## Small-molecule metabolites in human MDA-MB-231 breast cancer cells held in suspension (GC-MS)

MDA-MB-231 is a human triple-negative breast cancer cell line. Here the cells were detached with trypsin, resuspended in serum-free DMEM and held in suspension without shear, as the static control for a fluid shear stress experiment. Washed pellets were snap-frozen and profiled by GC-MS against a targeted library of amino acids, organic acids, sugars, sugar phosphates and fatty acids.

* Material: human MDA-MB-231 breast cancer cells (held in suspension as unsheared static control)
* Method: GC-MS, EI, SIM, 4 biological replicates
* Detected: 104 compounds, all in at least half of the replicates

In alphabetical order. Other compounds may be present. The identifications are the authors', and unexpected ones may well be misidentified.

* 2-Hydroxyglutaric acid
* 2-Oxoglutaric acid
* 3-Hydroxybutyric acid
* 3-Hydroxyisovaleric acid
* 3-Hydroxypropionic acid
* 3-Methyl-2-oxovaleric acid
* 3-Phosphoglyceric acid
* 4-Methyl-2-oxovaleric acid
* 6-Phosphogluconic acid
* Aconitic acid
* Adenine
* Adenosine
* Alanine
* Aminoadipic acid
* Anthranilic acid
* Arachidic acid
* Arachidonic acid
* Asparagine
* Aspartic acid
* beta-Alanine
* Cadaverine
* Cholesterol
* Citric acid
* Citrulline
* Creatinine
* Cysteine
* Cytosine
* Dihydroxyacetone phosphate
* DOPA
* Erythrose
* FA 13:0
* FA 9:0
* Fructose
* Fructose 6-phosphate
* Fumaric acid
* GABA
* Glucose
* Glucose 6-phosphate
* Glutamic acid
* Glutamine
* Glyceric acid
* Glycerol
* Glycerol 3-phosphate
* Glycine
* Guanosine
* Heptadecanoic acid
* Histidine
* Homocysteine
* Homoserine
* Hydroxypyruvic acid
* Hypotaurine
* Hypoxanthine
* Indoleacetic acid
* Inosine
* Isocitric acid
* Isoleucine
* Kynurenine
* Lactic acid
* Lauric acid
* Leucine
* Linoleic acid
* Lysine
* Malic acid
* Malonic acid
* Mannose
* Methionine
* Methylmalonic acid
* myo-Inositol
* Myristic acid
* N-Acetylaspartic acid
* N-Acetylglutamic acid
* N-Acetylserine
* N-Acetyltyrosine
* Oleic acid
* Ornithine
* Orotic acid
* Palmitic acid
* Pantothenic acid
* Pentadecanoic acid
* Phenylalanine
* Phosphoenolpyruvic acid
* Phosphoethanolamine
* Proline
* Pterin
* Pyridoxal
* Pyridoxine
* Pyruvic acid
* Ribitol
* Ribose
* Ribose 5-phosphate
* Serine
* Stearic acid
* Succinic acid
* Taurine
* Threonine
* Thymine
* Tryptamine
* Tryptophan
* Tyrosine
* Undecanoic acid
* Uracil
* Urea
* Valine
* Xylose

The panel spans glycolytic and TCA cycle intermediates, amino acids, free fatty acids and several vitamins. Some entries, such as pyridoxine and pantothenic acid, are medium components and may partly reflect carry-over from culture.